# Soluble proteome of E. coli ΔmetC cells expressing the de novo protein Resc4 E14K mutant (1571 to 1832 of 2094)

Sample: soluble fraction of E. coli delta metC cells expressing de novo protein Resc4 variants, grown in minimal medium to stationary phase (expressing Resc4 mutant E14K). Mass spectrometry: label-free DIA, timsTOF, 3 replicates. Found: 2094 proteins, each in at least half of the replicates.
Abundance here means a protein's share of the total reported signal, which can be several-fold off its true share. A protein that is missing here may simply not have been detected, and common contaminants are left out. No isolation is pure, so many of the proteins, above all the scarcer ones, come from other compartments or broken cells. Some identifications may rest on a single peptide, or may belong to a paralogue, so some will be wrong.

yhiI (Uncharacterized protein YhiI) [P37626]: 33 ppm; pbpG (D-alanyl-D-alanine endopeptidase) [P0AFI5]: 33 ppm, known location: periplasm; aroP (Aromatic amino acid transport protein AroP) [P15993]: 33 ppm, known location: cell inner membrane; agaB (N-acetylgalactosamine-specific phosphotransferase enzyme IIB component 1) [P42909]: 33 ppm, known location: cytoplasm; lpxM (Lipid A biosynthesis myristoyltransferase) [P24205]: 33 ppm, known location: cell inner membrane; puuC (NADP/NAD-dependent aldehyde dehydrogenase PuuC) [P23883]: 33 ppm; hiuH (5-hydroxyisourate hydrolase) [P76341]: 33 ppm, known location: periplasm; matP (Macrodomain Ter protein) [P0A8N0]: 33 ppm, known location: cytoplasm; ftsE (Cell division ATP-binding protein FtsE) [P0A9R7]: 33 ppm, known location: cell inner membrane; surE (5'/3'-nucleotidase SurE) [P0A840]: 33 ppm, known location: cytoplasm; srlR (Glucitol operon repressor) [P15082]: 33 ppm; tolC (Outer membrane protein TolC) [P02930]: 33 ppm, known location: cell outer membrane.
nuoH (NADH-quinone oxidoreductase subunit H) [P0AFD4]: 32 ppm, known location: cell inner membrane; moeB (Molybdopterin-synthase adenylyltransferase) [P12282]: 32 ppm; fadB (Fatty acid oxidation complex subunit alpha) [P21177]: 32 ppm; fruA (PTS system fructose-specific EIIB'BC component) [P20966]: 32 ppm, known location: cell inner membrane; menC (o-succinylbenzoate synthase) [P29208]: 32 ppm; clpS (ATP-dependent Clp protease adapter protein ClpS) [P0A8Q6]: 32 ppm; tyrA (T-protein) [P07023]: 32 ppm, known location: cytoplasm; asmA (Protein AsmA) [P28249]: 32 ppm, known location: cell inner membrane; mutL (DNA mismatch repair protein MutL) [P23367]: 32 ppm; rimI ([Ribosomal protein bS18]-alanine N-acetyltransferase) [P0A944]: 32 ppm, known location: cytoplasm; yafD (UPF0294 protein YafD) [P0A8U2]: 32 ppm, known location: cytoplasm; sdiA (Regulatory protein SdiA) [P07026]: 32 ppm.
pstB (Phosphate import ATP-binding protein PstB) [P0AAH0]: 32 ppm, known location: cell inner membrane; ydjF (Uncharacterized HTH-type transcriptional regulator YdjF) [P77721]: 32 ppm; alkA (DNA-3-methyladenine glycosylase 2) [P04395]: 31 ppm; yjbQ (UPF0047 protein YjbQ) [P0AF48]: 31 ppm; ygbI (Uncharacterized HTH-type transcriptional regulator YgbI) [P52598]: 31 ppm; ygiM (Uncharacterized protein YgiM) [P0ADT8]: 31 ppm, known location: membrane; betB (Betaine aldehyde dehydrogenase) [P17445]: 31 ppm; rlmD (23S rRNA (uracil(1939)-C(5))-methyltransferase RlmD) [P55135]: 31 ppm; pabA (Aminodeoxychorismate synthase component 2) [P00903]: 31 ppm; qseB (Transcriptional regulatory protein QseB) [P52076]: 31 ppm, known location: cytoplasm; eptC (Phosphoethanolamine transferase EptC) [P0CB39]: 31 ppm, known location: cell inner membrane; xylR (Xylose operon regulatory protein) [P0ACI3]: 31 ppm.
bcsG (Cellulose biosynthesis protein BcsG) [P37659]: 31 ppm, known location: cell inner membrane; hipB (Antitoxin HipB) [P23873]: 31 ppm; dcuA (C4-dicarboxylate transporter DcuA) [P0ABN5]: 31 ppm, known location: cell inner membrane; dbpA (ATP-dependent RNA helicase DbpA) [P21693]: 31 ppm, known location: cytoplasm; trkA (Trk system potassium uptake protein TrkA) [P0AGI8]: 31 ppm, known location: cell inner membrane; ydhS (Uncharacterized protein YdhS) [P77148]: 31 ppm; hpf (Ribosome hibernation promoting factor) [P0AFX0]: 31 ppm; dppD (Dipeptide transport ATP-binding protein DppD) [P0AAG0]: 31 ppm, known location: cell inner membrane; yciF (Protein YciF) [P21362]: 30 ppm; hemF (Oxygen-dependent coproporphyrinogen-III oxidase) [P36553]: 30 ppm, known location: cytoplasm; cydC (Glutathione/L-cysteine transport system ATP-binding/permease protein CydC) [P23886]: 30 ppm, known location: cell inner membrane; emrA (Multidrug export protein EmrA) [P27303]: 30 ppm, known location: cell inner membrane.
apaG (Protein ApaG) [P62672]: 30 ppm; yeaY (Uncharacterized lipoprotein YeaY) [P0AA91]: 30 ppm, known location: cell membrane; mhpF (Acetaldehyde dehydrogenase) [P77580]: 30 ppm; lsrR (Transcriptional regulator LsrR) [P76141]: 30 ppm, known location: cytoplasm; creB (Transcriptional regulatory protein CreB) [P08368]: 30 ppm, known location: cytoplasm; nth (Endonuclease III) [P0AB83]: 30 ppm; mpaA (Murein peptide amidase A) [P0ACV6]: 30 ppm, known location: cytoplasm; blc (Outer membrane lipoprotein Blc) [P0A901]: 30 ppm, known location: cell outer membrane; fumD (Fumarase D) [P0ACX5]: 30 ppm; efeB (Deferrochelatase) [P31545]: 30 ppm, known location: periplasm; btuB (Vitamin B12 transporter BtuB) [P06129]: 30 ppm, known location: cell outer membrane; mtfA (Mlc titration factor A) [P76346]: 30 ppm, known location: cytoplasm.
rspR (HTH-type transcriptional repressor RspR) [P0ACM2]: 29 ppm; sbcC (Nuclease SbcCD subunit C) [P13458]: 29 ppm; yegS (Lipid kinase YegS) [P76407]: 29 ppm, known location: cytoplasm; fadJ (Fatty acid oxidation complex subunit alpha) [P77399]: 29 ppm, known location: cytoplasm; yqjI (Transcriptional regulator YqjI) [P64588]: 29 ppm; yegD (Uncharacterized chaperone protein YegD) [P36928]: 29 ppm; asnC (Regulatory protein AsnC) [P0ACI6]: 29 ppm; btsR (Transcriptional regulatory protein BtsR) [P0AFT5]: 29 ppm; rcsD (Phosphotransferase RcsD) [P39838]: 29 ppm, known location: cell inner membrane; hprR (Transcriptional regulatory protein HprR) [P76340]: 29 ppm, known location: cytoplasm; rppH (RNA pyrophosphohydrolase) [P0A776]: 29 ppm; atoD (Acetate CoA-transferase subunit alpha) [P76458]: 29 ppm, known location: cytoplasm.
araF (L-arabinose-binding periplasmic protein) [P02924]: 29 ppm, known location: periplasm; uraA (Uracil permease) [P0AGM7]: 29 ppm, known location: cell inner membrane; fepC (Ferric enterobactin transport ATP-binding protein FepC) [P23878]: 29 ppm, known location: cell inner membrane; ybjQ (UPF0145 protein YbjQ) [P0A8C1]: 28 ppm; ytjB (Probable inner membrane protein Smp) [P0AGC7]: 28 ppm, known location: cell inner membrane; hda (DnaA regulatory inactivator Hda) [P69931]: 28 ppm, known location: cell inner membrane; waaB (Lipopolysaccharide 1,6-galactosyltransferase) [P27127]: 28 ppm; lolC (Lipoprotein-releasing system transmembrane protein LolC) [P0ADC3]: 28 ppm, known location: cell inner membrane; ftsX (Cell division protein FtsX) [P0AC30]: 28 ppm, known location: cell inner membrane; rpmG (Large ribosomal subunit protein bL33) [P0A7N9]: 28 ppm; rsmJ (Ribosomal RNA small subunit methyltransferase J) [P68567]: 28 ppm, known location: cytoplasm; treC (Trehalose-6-phosphate hydrolase) [P28904]: 28 ppm, known location: cytoplasm.
holD (DNA polymerase III subunit psi) [P28632]: 28 ppm; hsdS (Type I restriction enzyme EcoKI specificity subunit) [P05719]: 28 ppm; murQ (N-acetylmuramic acid 6-phosphate etherase) [P76535]: 28 ppm; yiiS (UPF0381 protein YiiS) [P32162]: 28 ppm; cmoM (tRNA 5-carboxymethoxyuridine methyltransferase) [P36566]: 28 ppm; yhhA (Uncharacterized protein YhhA) [P0ADX7]: 28 ppm; bdcR (HTH-type transcriptional repressor BdcR) [P39334]: 28 ppm; yihD (Protein YihD) [P0ADP9]: 28 ppm; lptF (Lipopolysaccharide export system permease protein LptF) [P0AF98]: 28 ppm, known location: cell inner membrane; wecG (UDP-N-acetyl-D-mannosaminuronic acid transferase) [P27836]: 28 ppm; hexR (HTH-type transcriptional regulator HexR) [P46118]: 28 ppm; fimF (Protein FimF) [P08189]: 28 ppm, known location: fimbrium.
bamE (Outer membrane protein assembly factor BamE) [P0A937]: 27 ppm, known location: cell outer membrane; hfq (RNA-binding protein Hfq) [P0A6X3]: 27 ppm, known location: cytoplasm; yehS (Uncharacterized protein YehS) [P33355]: 27 ppm; cohE (Prophage repressor CohE) [P75974]: 27 ppm; pldB (Lysophospholipase L2) [P07000]: 27 ppm, known location: cell inner membrane; ydiZ (Uncharacterized protein YdiZ) [P64479]: 27 ppm; wbbK (Putative glycosyltransferase WbbK) [P37751]: 27 ppm, known location: cell inner membrane; nikA (Nickel-binding periplasmic protein) [P33590]: 27 ppm, known location: periplasm; yjjJ (Toxin YjjJ) [P39410]: 27 ppm; ynjE (Thiosulfate sulfurtransferase YnjE) [P78067]: 27 ppm, known location: periplasm; ygaC (Uncharacterized protein YgaC) [P0AD53]: 27 ppm; manZ (PTS system mannose-specific EIID component) [P69805]: 27 ppm, known location: cell inner membrane.
dusB (tRNA-dihydrouridine synthase B) [P0ABT5]: 27 ppm; patD (Gamma-aminobutyraldehyde dehydrogenase) [P77674]: 27 ppm; recD (RecBCD enzyme subunit RecD) [P04993]: 27 ppm; ygaV (HTH-type transcriptional regulator YgaV) [P77295]: 27 ppm; fucO (Lactaldehyde reductase) [P0A9S1]: 26 ppm; sdaA (L-serine dehydratase 1) [P16095]: 26 ppm; nhaR (Transcriptional activator protein NhaR) [P0A9G2]: 26 ppm, known location: cytoplasm; truC (tRNA pseudouridine synthase C) [P0AA41]: 26 ppm; secF (Protein translocase subunit SecF) [P0AG93]: 26 ppm, known location: cell inner membrane; ubiF (3-demethoxyubiquinol 3-hydroxylase) [P75728]: 26 ppm, known location: cytoplasm; bluR (HTH-type transcriptional repressor BluR) [P75989]: 26 ppm; dcm (DNA-cytosine methyltransferase) [P0AED9]: 26 ppm.
ompC (Outer membrane porin C) [P06996]: 26 ppm, known location: cell outer membrane; hdfR (HTH-type transcriptional regulator HdfR) [P0A8R9]: 26 ppm; macA (Macrolide export protein MacA) [P75830]: 26 ppm, known location: cell inner membrane; dosC (Diguanylate cyclase DosC) [P0AA89]: 26 ppm; tolQ (Tol-Pal system protein TolQ) [P0ABU9]: 26 ppm, known location: cell inner membrane; torR (TorCAD operon transcriptional regulatory protein TorR) [P38684]: 26 ppm, known location: cytoplasm; ybgA (Uncharacterized protein YbgA) [P24252]: 26 ppm; wzzE (ECA polysaccharide chain length modulation protein) [P0AG00]: 26 ppm, known location: cell inner membrane; yejM (Inner membrane protein YejM) [P0AD27]: 26 ppm, known location: cell inner membrane; cydD (Glutathione/L-cysteine transport system ATP-binding/permease protein CydD) [P29018]: 26 ppm, known location: cell inner membrane; dam (DNA adenine methylase) [P0AEE8]: 26 ppm; yjbD (Uncharacterized protein YjbD) [P32685]: 25 ppm.
malM (Maltose operon periplasmic protein) [P03841]: 25 ppm, known location: periplasm; iclR (Transcriptional repressor IclR) [P16528]: 25 ppm; yigZ (IMPACT family member YigZ) [P27862]: 25 ppm; chbG (Chitooligosaccharide deacetylase ChbG) [P37794]: 25 ppm, known location: cytoplasm; yjjA (Uncharacterized protein YjjA) [P18390]: 25 ppm; bamB (Outer membrane protein assembly factor BamB) [P77774]: 25 ppm, known location: cell outer membrane; panD (Aspartate 1-decarboxylase) [P0A790]: 25 ppm, known location: cytoplasm; waaF (Lipopolysaccharide heptosyltransferase 2) [P37692]: 25 ppm; fhuE (Hydroxamate siderophore receptor FhuE) [P16869]: 25 ppm, known location: cell outer membrane; ygiS (Probable deoxycholate-binding periplasmic protein YgiS) [Q46863]: 25 ppm, known location: periplasm; tusB (Protein TusB) [P45530]: 25 ppm, known location: cytoplasm; livG (High-affinity branched-chain amino acid transport ATP-binding protein LivG) [P0A9S7]: 25 ppm.
ygiB (UPF0441 protein YgiB) [P0ADT2]: 25 ppm; intZ (Prophage integrase IntZ) [P76542]: 25 ppm; gatC (PTS system galactitol-specific EIIC component) [P69831]: 25 ppm, known location: cell inner membrane; aas (Bifunctional protein Aas) [P31119]: 25 ppm, known location: cell inner membrane; idi (Isopentenyl-diphosphate Delta-isomerase) [Q46822]: 25 ppm, known location: cytoplasm; cusR (Transcriptional regulatory protein CusR) [P0ACZ8]: 25 ppm, known location: cytoplasm; tcyN (L-cystine transport system ATP-binding protein TcyN) [P37774]: 25 ppm, known location: cell inner membrane; rffH (Glucose-1-phosphate thymidylyltransferase 2) [P61887]: 25 ppm; astC (Succinylornithine transaminase) [P77581]: 25 ppm; pdeL (Cyclic di-GMP phosphodiesterase PdeL) [P21514]: 24 ppm; pepE (Peptidase E) [P0A7C6]: 24 ppm, known location: cytoplasm; ddpA (Probable D,D-dipeptide-binding periplasmic protein DdpA) [P76128]: 24 ppm, known location: periplasm.
hycI (Hydrogenase 3 maturation protease) [P0AEV9]: 24 ppm; hslR (Heat shock protein 15) [P0ACG8]: 24 ppm; cpxA (Sensor histidine kinase CpxA) [P0AE82]: 24 ppm, known location: cell inner membrane; waaA (3-deoxy-D-manno-octulosonic acid transferase) [P0AC75]: 24 ppm, known location: cell inner membrane; bhsA (Multiple stress resistance protein BhsA) [P0AB40]: 24 ppm, known location: cell outer membrane; yigA (Uncharacterized protein YigA) [P23305]: 24 ppm; dmsD (Tat proofreading chaperone DmsD) [P69853]: 24 ppm, known location: cell inner membrane and cytoplasm; ycjW (Uncharacterized HTH-type transcriptional regulator YcjW) [P77615]: 24 ppm; cheY (Chemotaxis protein CheY) [P0AE67]: 24 ppm, known location: cytoplasm; ybfE (Uncharacterized protein YbfE) [P0AAU7]: 24 ppm; btsT (Pyruvate/proton symporter BtsT) [P39396]: 24 ppm, known location: cell inner membrane; narP (Nitrate/nitrite response regulator protein NarP) [P31802]: 24 ppm.
dppF (Dipeptide transport ATP-binding protein DppF) [P37313]: 24 ppm, known location: cell inner membrane; qmcA (Protein QmcA) [P0AA53]: 24 ppm, known location: cell inner membrane; holA (DNA polymerase III subunit delta) [P28630]: 24 ppm; mnmC (tRNA 5-methylaminomethyl-2-thiouridine biosynthesis bifunctional protein MnmC) [P77182]: 24 ppm, known location: cytoplasm; xylF (D-xylose-binding periplasmic protein) [P37387]: 24 ppm, known location: periplasm; rstB (Sensor protein RstB) [P18392]: 23 ppm, known location: cell inner membrane; ribB (3,4-dihydroxy-2-butanone 4-phosphate synthase) [P0A7J0]: 23 ppm, known location: cell membrane; kduI (4-deoxy-L-threo-5-hexosulose-uronate ketol-isomerase) [Q46938]: 23 ppm; lsrB (Autoinducer 2-binding protein LsrB) [P76142]: 23 ppm, known location: periplasm; nadA (Quinolinate synthase) [P11458]: 23 ppm, known location: cytoplasm; aaaT (L-amino acid N-acetyltransferase AaaT) [P46854]: 23 ppm; lptD (LPS-assembly protein LptD) [P31554]: 23 ppm, known location: cell outer membrane.
ais (Lipopolysaccharide core heptose(II)-phosphate phosphatase) [P45565]: 23 ppm, known location: periplasm; fhuA (Ferrichrome outer membrane transporter/phage receptor) [P06971]: 23 ppm, known location: cell outer membrane; rluA (Dual-specificity RNA pseudouridine synthase RluA) [P0AA37]: 23 ppm; mlaF (Intermembrane phospholipid transport system ATP-binding protein MlaF) [P63386]: 23 ppm, known location: cell inner membrane; yrfF (Putative membrane protein IgaA homolog) [P45800]: 23 ppm, known location: cell inner membrane; yibQ (Uncharacterized protein YibQ) [P37691]: 23 ppm; yfeK (Uncharacterized protein YfeK) [Q47702]: 23 ppm; sgcA (Putative phosphotransferase IIA component SgcA) [P39363]: 23 ppm, known location: cytoplasm; yhbO (Protein/nucleic acid deglycase 2) [P45470]: 22 ppm, known location: cytoplasm; yhfG (Uncharacterized protein YhfG) [P0ADX5]: 22 ppm; dmlA (D-malate dehydrogenase [decarboxylating]) [P76251]: 22 ppm, known location: cytoplasm; glpT (Glycerol-3-phosphate transporter) [P08194]: 22 ppm, known location: cell inner membrane.
radD (Putative DNA repair helicase RadD) [P33919]: 22 ppm; patZ (Peptidyl-lysine N-acetyltransferase PatZ) [P76594]: 22 ppm; ybbO (Uncharacterized oxidoreductase YbbO) [P0AFP4]: 22 ppm; fucI (L-fucose isomerase) [P69922]: 22 ppm, known location: cytoplasm; ycbZ (Putative Lon protease homolog) [P75867]: 22 ppm; yagH (Putative beta-xylosidase) [P77713]: 22 ppm; amiA (N-acetylmuramoyl-L-alanine amidase AmiA) [P36548]: 22 ppm, known location: periplasm; lldD (L-lactate dehydrogenase) [P33232]: 22 ppm, known location: cell inner membrane; dinG (ATP-dependent DNA helicase DinG) [P27296]: 22 ppm; hybC (Hydrogenase-2 large chain) [P0ACE0]: 22 ppm, known location: cell membrane; nudK (GDP-mannose pyrophosphatase) [P37128]: 22 ppm; hemW (Heme chaperone HemW) [P52062]: 22 ppm, known location: cytoplasm.
ytfB (Cell division protein YtfB) [P39310]: 22 ppm, known location: cell inner membrane; tolA (Tol-Pal system protein TolA) [P19934]: 22 ppm, known location: cell inner membrane; eptB (Kdo(2)-lipid A phosphoethanolamine 7''-transferase) [P37661]: 22 ppm, known location: cell inner membrane; malZ (Maltodextrin glucosidase) [P21517]: 22 ppm, known location: cytoplasm; yhaK (Pirin-like protein YhaK) [P42624]: 22 ppm, known location: cytoplasm; ybaV (Uncharacterized protein YbaV) [P0AAR8]: 22 ppm; fadD (Long-chain-fatty-acid--CoA ligase) [P69451]: 22 ppm, known location: cell membrane; emtA (Endo-type membrane-bound lytic murein transglycosylase A) [P0C960]: 22 ppm, known location: cell outer membrane; yecE (UPF0759 protein YecE) [P37348]: 21 ppm; fadI (3-ketoacyl-CoA thiolase FadI) [P76503]: 21 ppm, known location: cytoplasm; lptA (Lipopolysaccharide export system protein LptA) [P0ADV1]: 21 ppm, known location: periplasm; dosP (Oxygen sensor protein DosP) [P76129]: 21 ppm.
oppC (Oligopeptide transport system permease protein OppC) [P0AFH6]: 21 ppm, known location: cell inner membrane; lapB (Lipopolysaccharide assembly protein B) [P0AB58]: 21 ppm, known location: cell inner membrane; syd (Protein Syd) [P0A8U0]: 21 ppm, known location: cell inner membrane; clsA (Cardiolipin synthase A) [P0A6H8]: 21 ppm, known location: cell inner membrane; hypE (Carbamoyl dehydratase HypE) [P24193]: 21 ppm; yfeY (Uncharacterized protein YfeY) [P76537]: 21 ppm; yncG (Uncharacterized GST-like protein YncG) [P76117]: 21 ppm; tatB (Sec-independent protein translocase protein TatB) [P69425]: 21 ppm, known location: cell inner membrane; djlA (Co-chaperone protein DjlA) [P31680]: 21 ppm, known location: cell inner membrane; ybaL (Putative cation/proton antiporter YbaL) [P39830]: 21 ppm, known location: cell inner membrane; ynfL (Uncharacterized HTH-type transcriptional regulator YnfL) [P77559]: 21 ppm; arnB (UDP-4-amino-4-deoxy-L-arabinose--oxoglutarate aminotransferase) [P77690]: 21 ppm.
ybhG (UPF0194 membrane protein YbhG) [P75777]: 20 ppm, known location: periplasm; yliI (Aldose sugar dehydrogenase YliI) [P75804]: 20 ppm, known location: cell outer membrane; kduD (2-dehydro-3-deoxy-D-gluconate 5-dehydrogenase) [P37769]: 20 ppm; oxc (Oxalyl-CoA decarboxylase) [P0AFI0]: 20 ppm; tonB (Protein TonB) [P02929]: 20 ppm, known location: cell inner membrane; glnK (Nitrogen regulatory protein GlnK) [P0AC55]: 20 ppm, known location: cytoplasm and cell inner membrane; yegH (UPF0053 protein YegH) [P76389]: 20 ppm, known location: cell membrane; cspG (Cold shock-like protein CspG) [P0A978]: 20 ppm, known location: cytoplasm; mdoH (Glucans biosynthesis glucosyltransferase H) [P62517]: 20 ppm, known location: cell inner membrane; tusC (Protein TusC) [P45531]: 20 ppm, known location: cytoplasm; uidR (HTH-type transcriptional regulator UidR) [P0ACT6]: 20 ppm; shiA (Shikimate transporter) [P76350]: 20 ppm, known location: cell inner membrane.
ynjH (Uncharacterized protein YnjH) [P76227]: 20 ppm; priB (Replication restart protein PriB) [P07013]: 20 ppm; recJ (Single-stranded-DNA-specific exonuclease RecJ) [P21893]: 19 ppm; mutH (DNA mismatch repair protein MutH) [P06722]: 19 ppm, known location: cytoplasm; rluE (Ribosomal large subunit pseudouridine synthase E) [P75966]: 19 ppm; waaG (Lipopolysaccharide glucosyltransferase WaaG) [P25740]: 19 ppm, known location: cell inner membrane; mscK (Mechanosensitive channel MscK) [P77338]: 19 ppm, known location: cell inner membrane; ydcK (Uncharacterized acetyltransferase YdcK) [P76100]: 19 ppm; livM (High-affinity branched-chain amino acid transport system permease protein LivM) [P22729]: 19 ppm, known location: cell inner membrane; yjcE (Uncharacterized Na(+)/H(+) exchanger YjcE) [P32703]: 19 ppm, known location: cell inner membrane; yccF (Inner membrane protein YccF) [P0AB12]: 19 ppm, known location: cell inner membrane; hemH (Ferrochelatase) [P23871]: 19 ppm, known location: cytoplasm.
nuoA (NADH-quinone oxidoreductase subunit A) [P0AFC3]: 19 ppm, known location: cell inner membrane; ubiI (2-octaprenylphenol hydroxylase) [P25535]: 19 ppm, known location: cytoplasm; maa (Maltose O-acetyltransferase) [P77791]: 19 ppm; mutY (Adenine DNA glycosylase) [P17802]: 19 ppm; ftsK (DNA translocase FtsK) [P46889]: 19 ppm, known location: cell inner membrane; ispU (Ditrans,polycis-undecaprenyl-diphosphate synthase ((2E,6E)-farnesyl-diphosphate specific)) [P60472]: 19 ppm; rseA (Anti-sigma-E factor RseA) [P0AFX7]: 19 ppm, known location: cell inner membrane; adhP (Alcohol dehydrogenase, propanol-preferring) [P39451]: 18 ppm; priC (Replication restart protein PriC) [P23862]: 18 ppm; tolR (Tol-Pal system protein TolR) [P0ABV6]: 18 ppm, known location: cell inner membrane.